Title: Proximity proteome of the SMA-linked SMN Y109C mutant in human HEK293T cells by BioID

An SMN protein carrying Y109C, a spinal muscular atrophy mutation in its TUDOR domain, was fused to the biotin ligase BirA and expressed in human HEK293T cells under doxycycline control. Proteins biotinylated near the fusion were purified on streptavidin beads and identified by mass spectrometry, with BirA alone as the background control. The TUDOR domain of SMN reads methylated arginines and is thought to mediate contacts with RGG-motif proteins such as the fragile X protein family.

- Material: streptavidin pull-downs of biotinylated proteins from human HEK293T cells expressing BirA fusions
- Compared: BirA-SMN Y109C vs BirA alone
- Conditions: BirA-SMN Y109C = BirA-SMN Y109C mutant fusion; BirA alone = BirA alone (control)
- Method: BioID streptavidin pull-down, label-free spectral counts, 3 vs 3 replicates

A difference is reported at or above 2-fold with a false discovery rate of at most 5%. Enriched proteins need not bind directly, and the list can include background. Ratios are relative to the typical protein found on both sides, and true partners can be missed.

Of 2205 proteins tested, 10 were enriched.

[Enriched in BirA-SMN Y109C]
- SMN1 (Survival motor neuron protein) [Q16637]: 26-fold, 3/3 agree, q=0.004
- DDX20 (Probable ATP-dependent RNA helicase DDX20) [Q9UHI6]: 23-fold, 3/3 agree, q=0.004
- Q9HBB9 (HC56): 17-fold, 3/3 agree, q=0.02
- GEMIN2 (Gem-associated protein 2) [O14893]: 14-fold, 3/3 agree, q=0.02
- USP9X (Ubiquitin carboxyl-terminal hydrolase 9X) [Q93008]: 11-fold, 3/3 agree, q=0.006
- NCKIPSD (NCK-interacting protein with SH3 domain) [Q9NZQ3]: 10-fold, 3/3 agree, q=0.02
- GEMIN5 (Gem-associated protein 5) [Q8TEQ6]: 4.6-fold, 3/3 agree, q=0.02
- STRAP (Serine-threonine kinase receptor-associated protein) [Q9Y3F4]: 4.6-fold, 3/3 agree, q=0.02
- XRN1 (5'-3' exoribonuclease 1) [Q8IZH2]: 2.6-fold, 3/3 agree, q=0.05

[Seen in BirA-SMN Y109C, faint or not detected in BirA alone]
- GEMIN8 (Gem-associated protein 8) [Q9NWZ8]: 3/3 replicates

The enriched set centres on the mutant bait and the SMN complex: DDX20 (Gemin3), GEMIN2, GEMIN5, GEMIN8 and STRAP. The fragile X-related proteins were not among the enriched proteins. Because proximity labelling captures neighbours as well as direct binders, enrichment does not by itself establish a physical interaction.